Title: TEFM (Transcription elongation factor, mitochondrial) in Homo sapiens

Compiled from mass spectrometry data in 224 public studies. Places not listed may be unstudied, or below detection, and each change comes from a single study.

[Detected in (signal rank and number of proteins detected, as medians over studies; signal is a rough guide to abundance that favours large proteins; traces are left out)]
  P12-ICHIKAWA cells — rank 310 of 3300 (1 study)
  cultured adipocytes — rank 730 of 6000 (1 study)
  JJN-3 cells — rank 2100 of 8400 (1 study)
  OV231 cells — rank 2300 of 7200 (1 study)
  THP-1 macrophages (Homo sapiens with Vaccinia virus) — rank 2400 of 7200 (1 study)
  MEL202 R625G-DEG cells — rank 2900 of 7900 (1 study)
  KCNR cells — rank 3200 of 8700 (1 study)
  D283 Med cells — rank 3400 of 9600 (1 study)
  heart left ventricle — rank 2800 of 6800 (2 studies, 2300 to 3300)
  adrenal gland — rank 2800 of 6300 (1 study)
  proximal tubular epithelial cells — rank 2800 of 6400 (1 study)
  kidney — rank 2800 of 6400 (1 study)
  HEK293T cells (Homo sapiens with Severe acute respiratory syndrome coronavirus 2) — rank 2500 of 5200 (1 study)
  MDA-MB-231 cells — rank 3500 of 9300 (5 studies, 2700 to 5400)
  Mast97 cells — rank 3400 of 8700 (1 study)
  myocardium — rank 2800 of 6000 (1 study)
  prostate tumor orthograft (Homo sapiens with Mus musculus) — rank 2000 of 3100 (1 study)
  Flp-In T-REx 293 cells — rank 3400 of 8300 (1 study)
  left ventricle — rank 2900 of 6200 (3 studies, 2600 to 3000)
  T47D cells — rank 2900 of 5700 (2 studies, 1900 to 3800)
  MCF10A cells — rank 3300 of 7200 (3 studies, 2700 to 5700)
  Kasumi-1 cells — rank 2600 of 4500 (1 study)
  MDA-MB-231-LM2 cells — rank 2900 of 5600 (1 study)
  NCI-H929 cells — rank 3600 of 8500 (1 study)
  MAST109 cells — rank 3800 of 8700 (1 study)
  PEO1 cells — rank 3200 of 6300 (1 study)
  iPSC-derived astrocytes — rank 3000 of 5200 (1 study)
  RC-K8 cells — rank 3700 of 7800 (1 study)
  BT-474 cells — rank 3700 of 7700 (2 studies, 2100 to 5200)
  GP2d cells — rank 3400 of 6700 (1 study)
  VCaP cells — rank 3500 of 7100 (1 study)
  AMO-1 cells — rank 3000 of 5300 (1 study)
  NALM-6 cells — rank 3800 of 8100 (1 study)
  HMy2.C1R cells — rank 3700 of 7700 (1 study)
  OCI-Ly1 cells — rank 3800 of 7900 (1 study)
  PSN1 cells — rank 4100 of 8900 (1 study)
  SK-BR-3 cells — rank 3300 of 5600 (1 study)
  SNU-C5 cells (Homo sapiens with Escherichia coli) — rank 4200 of 9100 (1 study)
  293T cells — rank 3800 of 7600 (1 study)
  KM12 cells — rank 3600 of 6700 (1 study)
  HEK293 Flp-In cells — rank 4100 of 8400 (1 study)
  293T cells (Homo sapiens with Severe acute respiratory syndrome coronavirus 2) — rank 3900 of 7600 (1 study)
  Huh7 cells (Homo sapiens with Severe acute respiratory syndrome coronavirus 2) — rank 3900 of 7600 (1 study)
  KYSE-270 cells — rank 4100 of 8300 (1 study)
  OV81.2 cells — rank 3800 of 7200 (1 study)
  interventricular septum — rank 3300 of 5400 (1 study)
  occipital artery — rank 2900 of 4200 (1 study)
  MIA PaCa-2 cells — rank 3700 of 6800 (3 studies, 3600 to 4700)
  iPSC-derived macrophages — rank 4300 of 9100 (1 study)
  patient-derived tumoroids — rank 3700 of 6600 (1 study)
  iPSC-derived cardioids — rank 3100 of 4600 (1 study)
  SNU-C5 cells — rank 4100 of 8000 (1 study)
  HFFF-TERT fibroblasts (Homo sapiens with Human betaherpesvirus 5) — rank 3600 of 6200 (1 study)
  RKO cells — rank 3900 of 7100 (4 studies, 3500 to 5000)
  Flp-In 293 cells — rank 4000 of 7700 (1 study)
  HT-1080 cells — rank 4300 of 8500 (2 studies, 4200 to 4300)
  OVCAR-3 cells — rank 4300 of 8700 (2 studies, 2700 to 5900)
  HepG2 cells — rank 4200 of 8200 (7 studies, 2800 to 5500)
  Hep3B2.1-7 cells — rank 3800 of 6600 (1 study)
  T-REx-293 cells — rank 4400 of 8900 (1 study)
  lymphoma cell lines — rank 4500 of 9100 (1 study)
  LNCaP cells — rank 4100 of 7600 (2 studies, 3300 to 4800)
  THP-1 macrophages — rank 3500 of 5600 (4 studies, 2500 to 3600)
  SUM159PT cells — rank 3500 of 5600 (3 studies, 2800 to 4700)
  HEK293T cells — rank 4100 of 7400 (12 studies, middle half 3500 to 4500)
  U2OS cells — rank 4100 of 7400 (7 studies, 2700 to 6300)
  N/TERT-1 keratinocytes — rank 3900 of 6900 (1 study)
  SNU-423 cells — rank 3900 of 6600 (1 study)
  SH-SY5Y cells — rank 4400 of 8700 (3 studies, 3600 to 5900)
  iPSC-derived cardiomyocytes — rank 5000 of 11000 (1 study)
  Huh7 cells (Homo sapiens with MERS coronavirus) — rank 3900 of 6900 (1 study)
  liver — rank 4000 of 7000 (3 studies, 1500 to 5000)
  CD4+ T cells — rank 4200 of 7700 (1 study)
  Huh7 cells — rank 4100 of 7400 (7 studies, 2700 to 6100)
  hepatocytes — rank 3500 of 5200 (2 studies, 3400 to 3600)
  DLD-1 cells — rank 4700 of 9300 (2 studies, 3600 to 5700)
  renal proximal tubular epithelial cells (Homo sapiens with BK polyomavirus) — rank 4200 of 7500 (1 study)
  renal proximal tubular epithelial cells — rank 4300 of 7500 (1 study)
  brain — rank 4000 of 6300 (1 study)
  HEK293 cells — rank 4500 of 8200 (13 studies, middle half 4000 to 5500)
  prostate cancer cells — rank 4900 of 9600 (1 study)
  K562 cells — rank 4300 of 7300 (10 studies, middle half 4000 to 4600)
  HT-29 cells — rank 4600 of 8300 (4 studies, 4300 to 5700)
  LP-1 cells — rank 4500 of 8100 (1 study)
  HMC3 cells — rank 4600 of 8100 (2 studies, 3700 to 5400)
  SW480 cells — rank 4800 of 8800 (2 studies, 4700 to 4800)
  HAP1 cells — rank 4600 of 8100 (4 studies, 3800 to 5100)
  cultured cancer cells — rank 4600 of 8300 (1 study)
  jejunal enteroids — rank 4200 of 6700 (1 study)
  Ramos cells — rank 4100 of 6600 (1 study)
  Hs 578T cells — rank 3900 of 5800 (1 study)
  A549 cells (Homo sapiens with Simian adenovirus Y25 with Severe acute respiratory syndrome coronavirus 2) — rank 4100 of 6400 (1 study)
  A549 cells (Homo sapiens with Influenza A virus) — rank 4900 of 8800 (2 studies, 3900 to 5800)
  HCT116 cells — rank 4600 of 7800 (7 studies, 3600 to 6100)
  pluripotent stem cells — rank 4000 of 5600 (1 study)
  BT-20 cells — rank 4700 of 8100 (1 study)
  Calu-3 cells (Homo sapiens with Severe acute respiratory syndrome coronavirus 2) — rank 4500 of 7400 (2 studies, 4400 to 4700)
  valve interstitial cells — rank 4600 of 7600 (1 study)
  SKOV3-IP1 cells — rank 4200 of 6300 (1 study)
  giant cell tumor of bone cells — rank 4500 of 7000 (1 study)
  A375 cells — rank 5000 of 9000 (1 study)
  A549 cells — rank 4700 of 7700 (10 studies, middle half 4000 to 5200)
  PANC-1 cells — rank 4700 of 7800 (3 studies, 2300 to 5000)
  colorectal cancer organoids — rank 4200 of 6200 (1 study)
  Calu-3 cells — rank 4600 of 7400 (1 study)
  SW1990 cells — rank 4500 of 7000 (1 study)
  IMR-90 cells — rank 5000 of 8500 (1 study)
  NCI-H1975 cells — rank 4800 of 7900 (1 study)
  jejunal enterocytes — rank 4200 of 6200 (1 study)
  DAOY cells — rank 4600 of 7000 (1 study)
  MM.1S cells — rank 5000 of 8300 (1 study)
  SW1463 cells — rank 5100 of 8600 (1 study)
  RD cells — rank 4800 of 7700 (2 studies, 3300 to 6400)
  BLM cells — rank 4900 of 7700 (1 study)
  embryoid bodies — rank 5400 of 9500 (1 study)
  glioma stem cells — rank 5200 of 8500 (2 studies, 3900 to 6400)
  MCF7 cells — rank 5100 of 8100 (4 studies, 3700 to 5900)
  H460 cells — rank 4600 of 6500 (1 study)
  embryonic stem cells — rank 5300 of 9000 (3 studies, 4700 to 6100)
  MCF7 and T47D cells — rank 4900 of 7400 (1 study)
  kidney tubulointerstitium — rank 4700 of 6800 (1 study)
  mesenchymal stem cells — rank 4700 of 6800 (1 study)
  Caco-2 cells — rank 4900 of 7400 (1 study)
  gastric cancer cell lines — rank 4900 of 7500 (1 study)
  MDA-MB-468 cells — rank 4700 of 6700 (3 studies, 2600 to 6300)
  Caco-2 cells (Homo sapiens with Severe acute respiratory syndrome coronavirus 2) — rank 4900 of 7400 (1 study)
  H441 cells — rank 5000 of 7600 (1 study)
  BE(2)-C cells — rank 5000 of 7400 (1 study)
  NCI-H660 cells — rank 5600 of 9500 (1 study)
  cancer cell lines — rank 4900 of 7300 (1 study)
  HaCaT cells — rank 5500 of 9000 (2 studies, 5400 to 5600)
  Jurkat cells — rank 5200 of 7800 (2 studies, 4000 to 6300)
  LS1034 cells — rank 5200 of 7900 (1 study)
  SK-MEL-2 cells — rank 5200 of 8000 (1 study)
  SU.86.86 cells — rank 5200 of 7900 (1 study)
  retinal pigment epithelium — rank 5000 of 7100 (1 study)
  TT cells — rank 5300 of 8100 (1 study)
  urothelial cells — rank 5100 of 7500 (1 study)
  A-498 cells — rank 5100 of 7400 (1 study)
  foreskin fibroblasts — rank 5600 of 8800 (1 study)
  iPSC-derived retinal pigment epithelium — rank 5200 of 7600 (1 study)
  urothelial cells (Homo sapiens with BK polyomavirus) — rank 5200 of 7500 (1 study)
  induced pluripotent stem cells — rank 5400 of 7900 (6 studies, 4800 to 5900)
  LS180 cells — rank 6400 of 11000 (1 study)
  A431 cells — rank 5400 of 7900 (1 study)
  mobilized peripheral blood CD34+ cells — rank 5600 of 8300 (1 study)
  kidney tubular epithelial cells — rank 5900 of 9200 (1 study)
  SK-MEL-28 cells — rank 6500 of 11000 (1 study)
  iPSC-derived neurons — rank 5700 of 8200 (2 studies, 5600 to 5700)
  ARPE-19 cells — rank 5700 of 8300 (1 study)
  PC-3 cells — rank 6300 of 9000 (1 study)
  colorectal tumor — rank 6700 of 10000 (1 study)
  1321N1 cells — rank 7000 of 11000 (1 study)

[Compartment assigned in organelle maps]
  mitochondrion — U2OS cells, Flp-In 293 cells, MRC-5 cells, HEK293 cells, A549 cells

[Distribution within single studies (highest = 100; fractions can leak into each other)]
  biliary tract cancer cell lines 100, upper aerodigestive tract cancer cell lines 64, kidney cancer cell lines 52, liver cancer cell lines 49, down to autonomic ganglia cancer cell lines 25
  T47D cells 100, BT-20 cells 49, CAL-51 cells 48, MDA-MB-157 cells 46, down to HCC1143 cells 40
  KYSE-270 cells 100, TT cells 45, SU.86.86 cells 40, COR-L24 cells 33

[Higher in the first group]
  BRAF-inhibitor-resistant human A375R melanoma cells selected with PLX4032 vs human A375 melanoma cells | BRAF-inhibitor-resistant A375R vs parental A375, both DMSO-treated | 1.5x (n=4)
  primary B cells isolated from human peripheral blood and cultured | EBV infection (4 days) vs uninfected | 1.9x (n=3)
  primary B cells isolated from human peripheral blood and cultured | EBV infection (7 days) vs uninfected | 1.8x (n=3)
  primary B cells isolated from human peripheral blood and cultured | EBV infection (14 days) vs uninfected | 1.8x (n=3)
  primary B cells isolated from human peripheral blood and cultured | EBV infection (28 days) vs uninfected | 1.9x (n=3)
  differentiated epithelial cells of human colon organoids grown in vitro vs stem cells of human colon organoids grown in vitro | differentiated cells vs stem cells | 2.1x (n=3)
  human HEK293T cells | chronic heat stress 39 °C for 4 days vs 37 °C, wild type | 1.6x (n=3)
  human HEK293T cells | cPDS vs untreated | 1.6x (n=5)
  human HMC3 microglial cells | narciclasine (24 h) vs DMSO | 1.5x (n=3)
  human HMC3 microglial cells | Torin2 (24 h) vs DMSO | 1.6x (n=3)
  human induced pluripotent stem cells 201B7 vs human dermal fibroblasts HDF1388 in culture | iPSC 201B7 vs parental dermal fibroblasts | 2x (n=3)
  human Ff-I01 iPSCs differentiated into hepatocyte-like cells in 2D culture | day 7 of differentiation vs day 0 iPSCs | 1.5x (n=3)
  human Ff-I01 iPSCs differentiated into hepatocyte-like cells in 2D culture | day 11 of differentiation vs day 0 iPSCs | 1.4x (n=3)
  human Ff-I01 iPSCs differentiated into hepatocyte-like cells in 2D culture | day 13 of differentiation vs day 0 iPSCs | 1.6x (n=3)
  human Ff-I01 iPSCs differentiated into hepatocyte-like cells in 2D culture | day 17 of differentiation vs day 0 iPSCs | 3.1x (n=2)
  human Ff-I01 iPSCs differentiated into hepatocyte-like cells in 2D culture | day 21 of differentiation vs day 0 iPSCs | 2.3x (n=3)
  human LM3 hepatocellular carcinoma cells | MALAT1 knockdown vs negative control | quantified only in MALAT1 knockdown (n=3)
  vastus lateralis skeletal muscle of adult men | long-term endurance training vs untrained, in men | 1.5x (n=9)
  PMA-differentiated human THP-1 macrophages | MVA infection (12 h) vs mock-infected (12 h) | 1.3x (n=2)
  PMA-differentiated human THP-1 macrophages | MVA infection with cytosine arabinoside (12 h) vs mock-infected (12 h) | 1.3x (n=2)
  PMA-differentiated human THP-1 macrophages vs human THP-1 cells | PMA-differentiated M0 macrophages vs undifferentiated THP-1 monocytes | 2.7x (n=3)
  human U937 promonocytic cells | DON vs untreated | 1.6x (n=3)
  human UM-Chor1 chordoma cells expressing Cas9 | TBXT-inhibiting DARPin D4 vs control DARPin E3_5, both with non-targeting sgRNA | 1.7x (n=3)

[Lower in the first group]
  human 22Rv1 prostate cancer cells vs human RWPE-1 benign prostate epithelial cells | 22Rv1 prostate cancer cells vs benign RWPE-1 cells, both in MEM | 1.6x (n=3)
  human A375 melanoma cells | gemcitabine (20 nM, 24 h) vs untreated | 1.9x (n=3)
  human HEK293 cells | MFN2 knockout vs wild type | 1.7x (n=5)
  human HT-1080 cells | PSTK knockout vs wild type, both treated with BSO | quantified only in wild type + BSO (n=5)
  H9 human embryonic stem cells differentiating into induced neurons by NGN2 induction | day 2 vs day 0 of neuronal differentiation | 1.3x (n=2)
  H9 human embryonic stem cells differentiating into induced neurons by NGN2 induction | day 6 vs day 0 of neuronal differentiation | 1.6x (n=2)
  H9 human embryonic stem cells differentiating into induced neurons by NGN2 induction | day 8 vs day 0 of neuronal differentiation | 1.7x (n=2)
  H9 human embryonic stem cells differentiating into induced neurons by NGN2 induction | day 10 vs day 0 of neuronal differentiation | 1.8x (n=2)
  H9 human embryonic stem cells differentiating into induced neurons by NGN2 induction | day 12 vs day 0 of neuronal differentiation | 1.9x (n=2)
  human KOLF2.1J iPSCs differentiated into neurons in culture | day 10 of neuronal differentiation vs undifferentiated iPSCs | 1.8x (n=5)
  human KOLF2.1J iPSCs differentiated into neurons in culture | day 14 of neuronal differentiation vs undifferentiated iPSCs | 1.7x (n=5)
  human KOLF2.1J iPSCs differentiated into neurons in culture | day 21 of neuronal differentiation vs undifferentiated iPSCs | 1.8x (n=5)
  human KOLF2.1J iPSCs differentiated into neurons in culture | day 28 of neuronal differentiation vs undifferentiated iPSCs | 1.9x (n=5)
  human K029A melanoma cells | chronic BRAF-inhibitor resistant vs parental, both DMSO-treated | 1.4x (n=3)
  lysosomes isolated by Lyso-IP from human K562 CRISPRi cells (total lysosomal extract) | MYLIP knockdown vs non-targeting control | 1.3x (n=3)
  mitochondria isolated from COX4I1-knockout human MOLM-13 leukemia cells | wild-type COX4I1 cDNA vs empty vector | 1.4x (n=3)
  human pancreatic ductal adenocarcinoma cells | JWJ-01-306 (5 days) vs DMSO | 1.7x (n=3)
  human pancreatic ductal adenocarcinoma cells | sotorasib plus JWJ-01-306 vs sotorasib alone (5 days) | 1.9x (n=3)
  human PC3 prostate cancer cells vs human RWPE-1 benign prostate epithelial cells | PC3 prostate cancer cells vs benign RWPE-1 cells, both in MEM | 1.9x (n=3)
  in vitro differentiated human SGBS adipocytes | 10 µM TBBPA vs DMSO (8 days) | 1.6x (n=4)
  human U251 glioblastoma cells under continuous temozolomide treatment | temozolomide for 6 days vs untreated | 1.6x (n=5)

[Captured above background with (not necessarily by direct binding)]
  anti-p62 immunoprecipitates from human A549 cells vs IgG control immunoprecipitates from human A549 cells | p62 pull-down vs IgG control, untreated cells | 3.4x (n=4)
  streptavidin-bead pull-downs from human HEK293T cell lysate | nucleosome pull-down vs empty beads | quantified only in nucleosome (n=3)
  streptavidin-bead pull-downs from human HEK293T cell lysate | chromatosome (unmodified H1.2) pull-down vs empty beads | quantified only in chromatosome unmodified (n=3)
  anti-FLAG pull-downs from human HEK293T cells | Flag-YTHDC1 pull-down vs empty vector pull-down | 4.2x (n=3)
  nucleic acid affinity pull-downs from lysates of human THP-1 cells | double-stranded ISD vs single-stranded ISD DNA | 10x (n=3)

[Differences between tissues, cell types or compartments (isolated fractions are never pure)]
  Homo sapiens CD4+ T cells | nucleus vs cytosol, resting cells | 4.9x higher (n=3)
  Homo sapiens | liver sinusoidal endothelial cells vs hepatocytes | 3.2x lower (n=3)